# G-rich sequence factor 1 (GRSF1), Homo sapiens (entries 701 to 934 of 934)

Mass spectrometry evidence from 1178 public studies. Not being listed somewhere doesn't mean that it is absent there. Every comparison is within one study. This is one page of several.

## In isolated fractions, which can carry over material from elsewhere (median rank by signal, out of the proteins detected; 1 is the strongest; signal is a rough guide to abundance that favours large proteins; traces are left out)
  umbilical vein endothelial cells, mitochondria | #580 of 2900 (1 study)
  fibroblasts, organelles | #910 of 6700 (1 study)
  HCT116 cells, nucleus | #720 of 4100 (2 studies, 440 to 1000)
  U2OS cells, mitochondrial membranes | #700 of 3600 (1 study)
  RPE1 cells, DNA-protein cross-links | #560 of 2200 (1 study)
  pancreatic cancer cell lines, nucleus | #630 of 2800 (1 study)
  HCT116 cells, cytoplasm | #650 of 3000 (2 studies, 600 to 710)
  fibroblasts, mitochondria | #590 of 2300 (1 study)
  HD-MB03 cells, nucleus | #580 of 2200 (1 study)
  fibroblasts, nucleus | #1000 of 6600 (1 study)
  fibroblasts, organelles (Homo sapiens with Murine respirovirus) | #1000 of 6700 (1 study)
  fibroblasts, nucleus (Homo sapiens with Murine respirovirus) | #1100 of 6600 (1 study)
  induced pluripotent stem cells, mitochondria-enriched membranes | #770 of 3300 (1 study)
  NCCIT cells, membranes | #790 of 3400 (1 study)
  K562 cells, mitochondria insoluble fraction | #710 of 2700 (1 study)
  umbilical vein endothelial cells, mitochondria (Homo sapiens with Acinetobacter baumannii) | #690 of 2600 (1 study)
  HEK293 cells, Sarkosyl-soluble fraction | #800 of 3300 (1 study)
  Huh7 cells, cytoplasm | #1100 of 5700 (1 study)
  LNCaP cells, extracellular vesicles | #870 of 3800 (1 study)
  U2OS cells, nucleus | #780 of 3100 (1 study)
  MDA-MB-231 cells, nucleus | #1000 of 4600 (1 study)
  K562 cells, lysosomes | #920 of 3700 (1 study)
  IMR-90 cells, insoluble fraction | #1300 of 7300 (1 study)
  HEK293T cells, microsomes | #1200 of 5600 (1 study)
  HEK293F cells, cytoplasm | #1200 of 5700 (1 study)
  HCT116 cells, membranes | #1100 of 3800 (1 study)
  HEK293 cells, soluble fraction | #1100 of 4300 (1 study)
  angular gyrus, sarkosyl-insoluble fraction | #1900 of 7500 (1 study)
  engineered vascular tissue, ECM-enriched extract (guanidine) | #2300 of 7800 (1 study)

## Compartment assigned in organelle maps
  mitochondrion | Flp-In 293 cells, MRC-5 cells, fibroblasts, HFFF2 cells, U2OS cells, HEK293 cells, THP-1 cells, A549 cells

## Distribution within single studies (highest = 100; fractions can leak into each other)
  prostate cancer cell lines 100, endometrium cancer cell lines 87, autonomic ganglia cancer cell lines 85, esophagus cancer cell lines 78, down to thyroid cancer cells 36
  HBMEC/ciB cells plasma membrane 100, HBMEC/ciB cells crude membranes 98, hCMEC/D3 cells plasma membrane 36, hCMEC/D3 cells crude membranes 35
  HCC1954 cells 100, SK-BR-3 cells 82, BT-549 cells 73, LCC2 cells 72, down to HCC70 cells 55
  HCC2157 cells 100, BT-549 cells 72, MDA-MB-468 cells 68, HCC1937 cells 67, down to SUM185PE cells 53
  induced pluripotent stem cells 100, embryoid bodies 80, foreskin fibroblasts 57
  Caki-1 cells 100, Caki-2 cells 78, A-498 cells 71, ACHN cells 65, down to ECRF24 cells 42
  SET-2 cells 100, HL-60 cells 94, SKM-1 cells 75, KG-1a cells 74, down to MOLM-13 cells 34
  SH-4 cells 100, G-361 cells 94, SK-MEL-1 cells 65, SK-MEL-3 cells 52, down to A375 cells 25
  SU.86.86 cells 100, KYSE-270 cells 50, TT cells 42, COR-L24 cells 18
  HCT116 cells 100, U2OS cells 77, HEK293T cells 61, RPE1 cells 48
  Hep3B cells 100, PH5CH hepatocytes 92, HuH-6 cells 92, HuH-1 cells 87, down to SNU-387 cells 37
  BLM cells 100, SK-MEL-2 cells 81, NCI-H1975 cells 71, Jurkat cells 67, down to NCI-H2030 cells 34
  HPAC cells 100, MIA PaCa-2 cells 77, AsPC-1 cells 63, PANC-1 cells 45, down to Panc 10.05 cells 30
  PH5CM-LTb1 cells 100, PH5CH-LTm cells 93, Hep3B cells 85, PH5CH cells 78, down to SNU-387 cells 31
  fractions of MDA-MB-231 cells: motile vesicles 100, blebbisomes 47, large extracellular vesicles 8, small extracellular vesicles 3

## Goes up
  22Rv1 prostate cancer cells vs benign RWPE-1 cells, both in MEM, in human 22Rv1 prostate cancer cells vs human RWPE-1 benign prostate epithelial cells: 1.9× (n=3)
  HIV-1 and SARS-CoV-2 co-infection vs mock, in primary human brain astrocytes cultured from healthy cortical tissue: 1.3× (n=3)
  EBV infection (2 days) vs uninfected, in primary B cells isolated from human peripheral blood and cultured: 2× (n=3)
  EBV infection (4 days) vs uninfected, in primary B cells isolated from human peripheral blood and cultured: 2.4× (n=3)
  EBV infection (7 days) vs uninfected, in primary B cells isolated from human peripheral blood and cultured: 1.7× (n=3)
  EBV infection (28 days) vs uninfected, in primary B cells isolated from human peripheral blood and cultured: 1.6× (n=3)
  triple-negative breast tumor vs matched adjacent non-tumor tissue, in surgically resected breast tissue from patients with triple-negative breast cancer: 2.6× (n=9)
  24 h after BCR stimulation vs before stimulation, in primary chronic lymphocytic leukemia B cells from peripheral blood of patients, cultured ex vivo: 3.5× (n=6)
  48 h after BCR stimulation vs before stimulation, in primary chronic lymphocytic leukemia B cells from peripheral blood of patients, cultured ex vivo: 3.9× (n=6)
  96 h after BCR stimulation vs before stimulation, in primary chronic lymphocytic leukemia B cells from peripheral blood of patients, cultured ex vivo: 7.8× (n=6)
  rosiglitazone vs solvent control, in adipocytes differentiated in culture from stromal vascular fraction cells of human subcutaneous adipose tissue: 1.6× (n=7)
  iPSC 201B7 vs parental dermal fibroblasts, in human induced pluripotent stem cells 201B7 vs human dermal fibroblasts HDF1388 in culture: 3.6× (n=3)
  lesional psoriasis skin vs healthy control skin, in laser-microdissected inner epidermis (excluding stratum corneum) of human skin biopsies: 1.6× (n=8)
  day 5 vs day 3 of doxycycline-induced NGN3 differentiation, in human NGN3-inducible iPSC-derived neurons (NGN3m line) differentiated in culture: 1.5× (n=3)
  day 4 of differentiation vs day 0 iPSCs, in human Ff-I01 iPSCs differentiated into hepatocyte-like cells in 2D culture: 1.9× (n=2)
  day 7 of differentiation vs day 0 iPSCs, in human Ff-I01 iPSCs differentiated into hepatocyte-like cells in 2D culture: 1.7× (n=3)
  hepatocellular carcinoma tumor vs adjacent non-tumor tissue, in liver tissue from patients with hepatocellular carcinoma: 1.5× (n=124)
  LNCaP prostate cancer cells vs benign RWPE-1 cells, both in MEM, in human LNCaP prostate cancer cells vs human RWPE-1 benign prostate epithelial cells: 2.4× (n=3)
  co-culture with neural progenitor cells vs spheroids alone, in human MCF-7 breast cancer cells FACS-sorted from 3D spheroids: 1.3× (n=4)
  IGF1 supplementation vs none, day 3 of differentiation, in primary human myotubes differentiated in culture from skeletal muscle myoblasts in serum-free medium: 2× (n=4)
  day 10 vs day 1 of differentiation, without IGF1, in primary human myotubes differentiated in culture from skeletal muscle myoblasts in serum-free medium: 1.7× (n=4)
  radioresistant OE33R vs parental radiosensitive OE33P, in human OE33 oesophageal adenocarcinoma cells: 1.8× (n=4)
  PC3 prostate cancer cells vs benign RWPE-1 cells, both in MEM, in human PC3 prostate cancer cells vs human RWPE-1 benign prostate epithelial cells: 1.8× (n=3)
  12 h after enzymatic dissociation vs undissociated monolayer, in human induced pluripotent stem cell-derived retinal pigment epithelium monolayers: 1.3× (n=3)
  48 h after enzymatic dissociation vs undissociated monolayer, in human induced pluripotent stem cell-derived retinal pigment epithelium monolayers: 1.6× (n=3)
  TBXT-inhibiting DARPin D4 vs control DARPin E3_5, both with non-targeting sgRNA, in human UM-Chor1 chordoma cells expressing Cas9: 1.7× (n=3)

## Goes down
  6 Gy irradiation (48 h) vs untreated, in PBRM1 knockout cells, in human 1BR3-hTERT immortalized fibroblasts: 1.4× (n=2)
  actinomycin D + nutlin-3a vs untreated, in human A549 lung carcinoma cells (lysate): 1.7× (n=3)
  PR8 virus with NS1 F103/M106 infection vs mock, in human A549 cells: 1.6× (n=6)
  prototypic OROV BeAn infection vs mock, in brain organoids derived from human induced pluripotent stem cells: 2.5× (n=3)
  novel reassortant OROV infection vs mock, in brain organoids derived from human induced pluripotent stem cells: 2.6× (n=3)
  DZNep vs vehicle, SARS-CoV infected, in primary normal human bronchial epithelial cells (NHBE) grown in culture: 2.2× (n=6)
  RS-35d (20 µM, 24 h) vs DMSO vehicle, in human BxPC-3 pancreatic ductal adenocarcinoma cells: 4× (n=3)
  TWS119 (7 µmol/L) vs DMSO, in chronically stimulated human primary CD8+ T cells expanded in culture: 2.2× (n=3)
  day 25 vs day 0 of differentiation, in human cerebral organoids derived from stem cells: 1.9× (n=4)
  day 43 vs day 0 of differentiation, in human cerebral organoids derived from stem cells: 2× (n=4)
  day 70 vs day 0 of differentiation, in human cerebral organoids derived from stem cells: 2.2× (n=4)
  day 120 vs day 0 of differentiation, in human cerebral organoids derived from stem cells: 2.4× (n=4)
  inflamed Crohn's disease vs non-IBD control, in colon mucosa from surgical resections of humans: 1.9× (n=8)
  cortical organoids (IDMA medium) vs undifferentiated iPSCs, in 10-week cortical organoids differentiated from human induced pluripotent stem cells vs human induced pluripotent stem cells (UCLiOO017-A-1 line): 3× (n=3)
  cortical organoids (BrainPhys medium) vs undifferentiated iPSCs, in 10-week cortical organoids differentiated from human induced pluripotent stem cells vs human induced pluripotent stem cells (UCLiOO017-A-1 line): 2.4× (n=3)
  FBL knockdown vs scrambled control, 96 h, in cultured human cells: 1.3× (n=3)
  14 days of differentiation (PBS) vs undifferentiated, in human neural stem cells differentiated in culture for 14 days vs human neural stem cells in culture: 1.9× (n=3)
  40 µM berberine vs DMSO control, in human DLD-1 colon cancer cells: 2.2× (n=3, technical repeats)
  embryoid body differentiation vs undifferentiated stem cells, in embryoid bodies differentiated from human H9 embryonic stem cells vs human H9 embryonic stem cells: 1.6× (n=3)
  embryoid body differentiation vs undifferentiated stem cells, in embryoid bodies differentiated from human HS980 embryonic stem cells vs human HS980 embryonic stem cells: 1.6× (n=3)
  polychromatophilic stage vs late basophilic stage, in FACS-sorted erythroid cells from in vitro differentiation of human CD34+ hematopoietic stem and progenitor cells: 1.7× (n=4)
  TGFB1 (10 ng/mL, 48 h) vs untreated, in human HCCLM3 hepatocellular carcinoma cells: 1.6× (n=3)
  20 µM berberine vs DMSO control, in human HCT116 colon cancer cells: 2.4× (n=3, technical repeats)
  COX6B1 knockout vs wild type, in human HEK293 cells: 1.6× (n=3)
  chronic heat stress 39 °C for 1 day vs 37 °C, Hsp90α knockout, in human HEK293T cells: 1.6× (n=3)
  chronic heat stress 39 °C for 1 day vs 37 °C, Hsp90β knockout, in human HEK293T cells: 1.7× (n=3)
  middle-dose deoxynivalenol vs DMSO vehicle, in differentiated human HepaRG hepatocyte-like cells: 1.6× (n=4)
  vaccinia virus 18 h vs 18 h mock, in human HFFF-TERT fibroblasts: 1.4× (n=3)
  MVA infection (12 h) vs mock-infected, in human HFFF-TERT telomerase-immortalised foreskin fibroblasts: 1.3× (n=2)
  MVA infection (18 h) vs mock-infected, in human HFFF-TERT telomerase-immortalised foreskin fibroblasts: 1.7× (n=2)
  MVA infection with cytosine arabinoside (18 h) vs mock-infected, in human HFFF-TERT telomerase-immortalised foreskin fibroblasts: 1.6× (n=2)
  venetoclax-azacitidine resistant subline vs parental, in human HL-60 acute myeloid leukemia cells: 1.8× (n=4)
  PSTK knockout vs wild type, in human HT-1080 cells: 1.5× (n=5)
  PSTK knockout vs wild type, both treated with BSO, in human HT-1080 cells: 1.8× (n=5)
  PHD2 and GSTP1 double knockout vs control, in human HT29 colorectal cancer cells: 1.8× (n=3)
  ionizing radiation-induced senescence vs proliferating cells, in human hTERT RPE-1 retinal pigment epithelial cells: 2.2× (n=4)
  day 7 vs day 0 of differentiation, in human imBMEP-A immortalized bone marrow erythroid progenitor cells: 7.5× (n=8)
  serum starvation (0.01% FBS, 1 day) vs complete medium, in proliferative early-passage human IMR90 lung fibroblasts: 1.6× (n=3)
  induced hepatocytes vs iPSCs, both control, in induced hepatocytes differentiated from human iPSCs in culture vs human induced pluripotent stem cells: 1.9× (n=5)
  Ngn2-induced neurons (18 days) vs hiPSCs, in human hiPSC-derived Ngn2-induced neurons vs human hiPSCs: 2.5× (n=2)
  day 1 vs day 0 of neuronal differentiation, in H9 human embryonic stem cells differentiating into induced neurons by NGN2 induction: 1.3× (n=2)
  day 2 vs day 0 of neuronal differentiation, in H9 human embryonic stem cells differentiating into induced neurons by NGN2 induction: 1.5× (n=2)
  day 4 vs day 0 of neuronal differentiation, in H9 human embryonic stem cells differentiating into induced neurons by NGN2 induction: 1.8× (n=2)
  day 6 vs day 0 of neuronal differentiation, in H9 human embryonic stem cells differentiating into induced neurons by NGN2 induction: 2.3× (n=2); this study has 3 more such comparisons
  9 days of differentiation vs undifferentiated iPSCs, in human iPSC-derived NGN2-induced glial-free excitatory neurons (igNeurons) differentiated from iPSCs: 3× (n=3)
  day 40 neurons vs undifferentiated iPSCs, in human iPSC-derived NGN2-induced glial-free excitatory neurons (igNeurons) differentiated from iPSCs: 3.3× (n=3)
  day 7 of neuronal induction vs undifferentiated iPSCs, in human iPSC-derived cells carrying doxycycline-inducible NGN2, cultured feeder-free: 2.5× (n=3)
  day 14 of neuronal induction vs undifferentiated iPSCs, in human iPSC-derived cells carrying doxycycline-inducible NGN2, cultured feeder-free: 2.3× (n=3)
  day 17 of differentiation vs day 0, in human induced pluripotent stem cells differentiated into keratinocytes in culture: 2.3× (n=5)
  day 7 of neuronal differentiation vs undifferentiated iPSCs, in human KOLF2.1J iPSCs differentiated into neurons in culture: 2.2× (n=5)
  day 10 of neuronal differentiation vs undifferentiated iPSCs, in human KOLF2.1J iPSCs differentiated into neurons in culture: 2.1× (n=5)
  day 14 of neuronal differentiation vs undifferentiated iPSCs, in human KOLF2.1J iPSCs differentiated into neurons in culture: 2.3× (n=5)
  day 21 of neuronal differentiation vs undifferentiated iPSCs, in human KOLF2.1J iPSCs differentiated into neurons in culture: 2.7× (n=5)
  day 28 of neuronal differentiation vs undifferentiated iPSCs, in human KOLF2.1J iPSCs differentiated into neurons in culture: 4.2× (n=5)
  day 3 vs day 0 of doxycycline-induced NGN3 differentiation, in human NGN3-inducible iPSC-derived neurons (NGN3m line) differentiated in culture: 1.8× (n=3)
  day 21 of differentiation vs day 0 iPSCs, in human Ff-I01 iPSCs differentiated into hepatocyte-like cells in 2D culture: 1.5× (n=3)
  apical-out suspension culture vs Matrigel culture, both in differentiation medium for 6 days, in human jejunal enteroids derived from adult stem cells: 2.9× (n=4)
  chronic BRAF-inhibitor resistant vs parental, both DMSO-treated, in human K029A melanoma cells: 1.3× (n=3)
  PMA vs untreated, in SNORD127-inactivated cells, in human K562 cells with SNORD127 gene inactivated: 1.6× (n=3)
  MYLIP knockdown vs non-targeting control, in lysosomes isolated by Lyso-IP from human K562 CRISPRi cells (total lysosomal extract): 1.5× (n=3)
  ATP6V1E1 knockdown vs non-targeting control, in lysosomes isolated by Lyso-IP from human K562 CRISPRi cells (total lysosomal extract): 1.4× (n=3)
  differentiation day 1 (24 h) vs proliferating myoblasts (day -1), in immortalized human KM155C25 skeletal muscle satellite cells: 1.4× (n=3)
  day 15 of differentiation vs day 0, wild type, in human LUHMES cells differentiated towards neurons in culture: 3× (n=3)
  STARD7 shRNA knockdown vs control shRNA, in human MCF7 breast cancer cells: 1.8× (n=3)
  palbociclib (7 days) vs DMSO, in serum-containing medium, in human MDA-MB-231 breast cancer cells: 1.7× (n=2)
  palbociclib (7 days) vs DMSO, serum-free medium for the last 24 h, in human MDA-MB-231 breast cancer cells: 1.6× (n=3)
  100 nM crenolanib vs DMSO control, in human MOLM-14 acute myeloid leukemia cells: 1.7× (n=3)
  crenolanib plus HPI-1 combination vs DMSO control, in human MOLM-14 acute myeloid leukemia cells: 1.6× (n=3)
  CAF-induced MDSC vs immature dendritic cells, in monocyte-derived myeloid cells from healthy human blood donors: 2× (n=3)
  IFN-γ (48 h) vs no IFN-γ, both with negative control siRNA, in human NCI-H1944 lung adenocarcinoma cells: 1.4× (n=3)
  IFN-γ (48 h) vs no IFN-γ, both with PTP4A1 siRNA, in human NCI-H1944 lung adenocarcinoma cells: 1.4× (n=3)
  day 21 neural stem cells vs day 0 iPSCs, in 3D neural stem cell spheroids derived from human SBAD2 iPSCs by neural induction vs human SBAD2 induced pluripotent stem cells: 2.1× (n=5)
  5 uM brequinar (24 h) vs DMSO, in human PaTu-8902 pancreatic cancer cells: 1.3× (n=3)
  500 nM brequinar (7 days) vs DMSO, in human PaTu-8902 pancreatic cancer cells: 1.6× (n=3)
  5 uM brequinar (7 days) vs DMSO, in human PaTu-8902 pancreatic cancer cells: 2.1× (n=3)
  5 uM brequinar (24 h) vs DMSO, in human PaTu-8988T pancreatic cancer cells: 1.3× (n=3)
  hypoxia (1% O2, 24 h) vs normoxia (20% O2, 24 h), in primary proximal tubular epithelial cells cultured from human kidney: 1.4× (n=3)
  day 3 vs day 0 of neuronal induction, 2D culture, in human ReNcell neural stem cells differentiated into neurons: 2.1× (n=2)
  day 8 vs day 0 of neuronal induction, 2D culture, in human ReNcell neural stem cells differentiated into neurons: 2× (n=2)
  day 18 vs day 0 of neuronal induction, 2D culture, in human ReNcell neural stem cells differentiated into neurons: 2.2× (n=2)
  palbociclib 6 days vs 2 days, in human RPE1 cells arrested in G1 with palbociclib: 1.3× (n=3)
  6 h recovery vs no recovery after 1.75 mM formaldehyde, wild type, in DNA-cross-linked proteins purified (PxP) from human RPE1 cells: 6.3× (n=3)
  CTCF degradation by IAA (48 h) vs untreated, in human SEM B-cell acute lymphoblastic leukemia cells carrying an auxin-inducible degron on CTCF: 1.3× (n=3)
  differentiated vs undifferentiated, wild type, in human SH-SY5Y neuroblastoma cells: 1.8× (n=3)
  differentiation for 10 days vs undifferentiated, wild type, in human SH-SY5Y neuroblastoma cells: 2.4× (n=3)
  4 days vs 0 min of differentiation, in human pluripotent stem cells differentiating into cerebral organoids: 1.4× (n=4)
  8 days vs 0 min of differentiation, in human pluripotent stem cells differentiating into cerebral organoids: 1.6× (n=4)
  MZ1-resistant vs parental, in human SUM159 breast cancer cells: 1.9× (n=4)
  hypoxia vs normoxia, both at pH 6.4, in human SW1222 colorectal cancer cells: 2.1× (n=3)
  acidic pH 6.4 vs pH 7.4, both in hypoxia, in human SW1222 colorectal cancer cells: 1.6× (n=3)
  lytic reactivation vs latent, both UV-crosslinked, in XRNAX interphase extracts from KSHV-infected human TREx-BCBL1-RTA cells: 2.6× (n=2)
  DON vs untreated, in human U1 promonocytic cells latently infected with HIV-1: 1.3× (n=3)
  DON plus prostratin vs untreated, in human U1 promonocytic cells latently infected with HIV-1: 1.4× (n=3)
  DON plus prostratin vs untreated, in human U937 promonocytic cells: 1.3× (n=3)
  TA shRNA knockdown vs wild type (10 days), in human WaGa Merkel cell carcinoma cells: 1.7× (n=3)
  aging vs control, in human WI-38 fibroblast cells: 2.1×

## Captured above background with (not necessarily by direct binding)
  SL2.7 hairpin RNA pull-down vs beads alone, in RNA pull-downs with HBV PRE hairpin SL2.7 RNA from human epithelial cell lysate vs RNA pull-downs with beads alone from human epithelial cell lysate: 140× (n=2)
  2'MOE phosphorothioate SSO pull-down vs beads alone, in streptavidin bead pull-downs from lysates of differentiated human KM571 muscle cells: quantified only in 2'MOE SSO (n=3)
  SpCas9-Flag pull-down vs negative control pull-down, in anti-FLAG pull-downs from human DU145 cells: 5.5× (n=3)
  BirA*-ARGLU1 pull-down vs BirA* alone, both vehicle-treated, in BioID streptavidin pull-downs of BirA*-ARGLU1 from human Flp-In T-REx 293 cells vs streptavidin pull-downs of BirA* control from human Flp-In T-REx 293 cells: quantified only in ARGLU1 vehicle (n=2)
  ADAR1 p110 wild-type bait vs GFP control bait, no interferon, in tagged-bait pull-downs from human Flp-In T-REx 293 cells: 23× (n=3)
  ADAR1 p150 wild-type bait vs GFP control bait, no interferon, in tagged-bait pull-downs from human Flp-In T-REx 293 cells: 11× (n=2)
  ADAR1 p150 wild-type bait vs GFP control bait, interferon treated, in tagged-bait pull-downs from human Flp-In T-REx 293 cells: 7× (n=3)
  IQGAP3 promoter region 1 DNA pull-down vs control pull-down, in biotinylated DNA pull-downs from nuclear extracts of human glioblastoma stem cells: 9.5× (n=2)
  IQGAP3 promoter region 2 DNA pull-down vs control pull-down, in biotinylated DNA pull-downs from nuclear extracts of human glioblastoma stem cells: 9.8× (n=2)
  TSR1-GFP pull-down vs untagged control, in anti-GFP pull-downs from human HCT116 cells: 3.8× (n=3)
  ZCCHC4-GFP pull-down vs GFP alone, in anti-GFP pull-downs from human HEK293 cells expressing ZCCHC4-GFP vs anti-GFP pull-downs from human HEK293 cells expressing GFP: 45× (n=6)
  One-STrEP-LGP2 pull-down vs One-STrEP-Cherry pull-down, in Strep-tag pull-downs from human HEK293 cells: quantified only in LGP2 bait (n=3)
  UV crosslinked vs non-crosslinked, in poly(A) RNA-bound proteins from mitochondria isolated from 4-thiouridine-labelled human HEK293e cells: 6.7× (n=6)
  MTS-APEX2 labelling pull-down vs negative control, in streptavidin pull-downs of biotin-labelled proteins from human HEK293 cells expressing mitochondrial matrix-targeted APEX2: 22× (n=3)
  wild-type TTP-APEX2 pull-down vs GFP-APEX2 pull-down, in streptavidin pull-downs of APEX2-labelled proteins from human HEK293 cells expressing APEX2-fused constructs: 2× (n=3)
  MAP4K4-BioID2 (C-terminal fusion) pull-down vs BioID2 alone, in streptavidin pull-downs of biotinylated proteins from human HEK-293T cells expressing BioID2: 10× (n=3)
  BioID2-MAP4K4 (N-terminal fusion) pull-down vs BioID2 alone, in streptavidin pull-downs of biotinylated proteins from human HEK-293T cells expressing BioID2: 11× (n=3)
  CEP70 CC1-2 fragment pull-down vs RAF1 control pull-down, in anti-FLAG pull-downs from human HEK293T cells transfected with N-terminal Strep-Flag-tagged constructs: 3× (n=6)
  Pt1 RNA bait pull-down vs scrambled RNA bait pull-down, in RNA bait pull-downs on oligo(dT) beads from human HEK293T cell lysate: 2.5× (n=3)
  UV crosslinked vs no UV, in eRIC RNA-binding protein captures from nuclear fractions of human HuH7 cells: 4.3× (n=3)
  cZNF292 circRNA probe pull-down vs control probe pull-down, in 2'O-Me RNA antisense affinity purifications from human umbilical vein endothelial cells (HUVEC) lysates: 47× (n=8)
  anti-DCAF1 pull-down vs IgG pull-down, VPR08 (150)-treated cells, in immunoprecipitates from human JJN3 myeloma cells: 2× (n=3)
  anti-DCAF1 pull-down vs IgG pull-down, VPR08 (300)-treated cells, in immunoprecipitates from human JJN3 myeloma cells: 3.7× (n=3)
  TLR7 probe vs IgG control, in streptavidin pull-downs of cell-surface proximity-labelled human MEL562 melanoma cells: 6.7× (n=3)
  TMEM9B-AS1 RNA pull-down vs negative control RNA pull-down, in RNA pull-downs from differentiated primary human skeletal muscle myotubes: quantified only in TMEM9B-AS1 RNA (n=3)
  vA-202 lncRNA pull-down vs beads-only control, in streptavidin bead pull-downs from human ovarian cancer epithelial cell lysate: quantified only in vA-202 RNA (n=3)
  FMR1-99CGG 5'UTR RNA pull-down vs GC-rich control RNA pull-down, in biotinylated RNA pull-downs from human SH-SY5Y cell extract: quantified only in FMR1-99CGG RNA (n=3)
  anti-ZNF768 antibody pull-down vs anti-Pes1 control antibody pull-down, in anti-immunoprecipitates from human U2OS cells: 2.5× (n=3)
  GFP-FAM111A wild type with doxycycline vs no doxycycline, in GFP-Trap pull-downs from human U2OS cells with doxycycline-inducible GFP-FAM111 constructs: 3.2× (n=3)
  MX2-TurboID fusion vs TurboID released from MX2 (T2A control), no interferon, in streptavidin pull-downs of biotinylated proteins from human U87-MG cells expressing doxycycline-induced MX2 constructs with TurboID: 6.5× (n=4)
  MX2-TurboID fusion vs TurboID released from MX2 (T2A control), both infected with HSV-1, in streptavidin pull-downs of biotinylated proteins from human U87-MG cells expressing doxycycline-induced MX2 constructs with TurboID: 5.5× (n=4)
  ARID1A antibody pull-down vs IgG control, in anti-ARID1A co-immunoprecipitations from human UROtsa urothelial cells: quantified only in ARID1A IP (n=3)

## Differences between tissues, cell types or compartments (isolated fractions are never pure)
  embryonal carcinoma cells vs foreskin fibroblasts, in Homo sapiens: quantified only in EC cells (n=3)
  membrane/organelle fraction vs cytosol, resting cells, in Homo sapiens CD4+ T cells: 3.6× higher (n=3)
  nucleus vs cytoplasm in mock-infected cells, in Homo sapiens cultured cells: 2.1× higher (n=4)
  embryonic stem cells vs foreskin fibroblasts, in Homo sapiens: quantified only in hESCs (n=3)
  FOXJ1-positive vs FOXJ1-negative epithelium, in laser-microdissected epithelial cells from human fallopian tube lesions and high-grade serous carcinoma: 1.5× higher (n=25)
  fibroblasts vs iPSCs, in Homo sapiens: 1.7× lower (n=3)
  foreskin fibroblasts vs H9 embryonic stem cells, in Homo sapiens: 1.3× lower (n=3)
  foreskin fibroblasts vs HS980 embryonic stem cells, in Homo sapiens: 1.4× lower (n=3)
  nuclear vs cytoplasmic fraction, mock-infected, in Homo sapiens foreskin fibroblasts: 1.6× higher (n=3)
  HBMEC/ciB vs hCMEC/D3 plasma membrane, in Homo sapiens plasma membrane: 2.5× higher (n=3)
  nuclear fraction vs cytoplasmic fraction, in Homo sapiens HEK293F cells: 1.7× lower (n=4)
  hepatic stellate cells vs hepatocytes, in Homo sapiens: 3.7× higher (n=3)
  HLE cells vs PH5CH hepatocytes, in Homo sapiens: 1.9× lower (n=3)
  HUVECs vs iPSCs, in Homo sapiens: 1.9× lower (n=3)
  neurites vs somata, wild-type ZNF804A, in Homo sapiens iPSC-derived cortical neurons: 1.6× lower (n=5)
  KURAMOCHI vs NIHOVCAR3 cells, in Homo sapiens: 1.6× lower (n=6)
  MoVes vs small EVs, in extracellular vesicles from human MDA-MB-231 breast cancer cells: 40× higher (n=3)
  small membrane-bound remnants vs cell lysate, in human SW480 colorectal cancer cells: quantified only in SW480 lysate (n=3)

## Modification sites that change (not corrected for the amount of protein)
  K337 acetylation (Q12849): MS-275 (3 µM, 24 h) vs untreated, in human HAP1 cells: 1.3× higher (n=3)
  S118 phosphorylation (Q12849): USP7 inhibitor (2 h) vs untreated, in human retinal pigment epithelial cells: 1.7× higher (n=3)
  S118 phosphorylation (Q12849): USP7 inhibitor (4 h) vs untreated, in human retinal pigment epithelial cells: 1.5× higher (n=2)
  S118 phosphorylation (Q12849): okadaic acid vs untreated, in human retinal pigment epithelial cells: 3.1× higher (n=3)
  S187 phosphorylation (F5H5I6): 4 days vs 0 min of differentiation, in human pluripotent stem cells differentiating into cerebral organoids: 1.5× lower (n=4)
  S187 phosphorylation (F5H5I6): 8 days vs 0 min of differentiation, in human pluripotent stem cells differentiating into cerebral organoids: 1.6× lower (n=4)
  S335 phosphorylation (Q12849): 30 min anti-IgM stimulation vs unstimulated, both with DMSO solvent, in human BL-2 Burkitt lymphoma cells: 1.7× higher (n=2)
  S335 phosphorylation (Q12849): MRTX1257 (24 h) vs DMSO, in human MIA PaCa-2 pancreatic cancer cells: 2.9× higher (n=4)
  S335 phosphorylation (Q12849): cisplatin for 24 h vs untreated, V5 control cells, in human OVCAR5 ovarian cancer cells: 7.8× lower (n=4)
  S335 phosphorylation (Q12849): cisplatin for 24 h vs untreated, V5-CT45 cells, in human OVCAR5 ovarian cancer cells: 2.9× lower (n=4)
  S335 phosphorylation (Q12849): DYRK1B-SFB overexpression (doxycycline, 36 h) vs DYRK1B control line, in human RPE1 epithelial cells: 1.8× higher (n=2)
  S335 phosphorylation (Q12849): SCF (8 min) vs untreated, in human skin-derived mast cells cultured from skin: quantified only in SCF 8 min (n=3)
  S335 phosphorylation (Q12849): SCF (8 min) vs untreated, in human skin-derived mast cells cultured from foreskin tissue: quantified only in SCF 8 min (n=3)
  S60 phosphorylation (F5H5I6): DYRK1A(WT)-SFB overexpression vs parental, in human RPE-1 retinal pigment epithelial cells: 1.3× higher (n=4)
  Y135 phosphotyrosine (Q12849): CRP-XL (10 µg/ml, 5 min) vs resting, in washed blood platelets from healthy adult volunteers: 1.7× lower (n=5)
  Y33 phosphotyrosine (Q12849): BTK L528W vs wild-type BTK, both DMSO-treated, in human TMD8 lymphoma cells expressing BTK: 1.7× lower (n=2)
  Y33 phosphotyrosine (Q12849): pirtobrutinib vs DMSO in wild-type BTK cells, in human TMD8 lymphoma cells expressing BTK: 2× lower (n=2)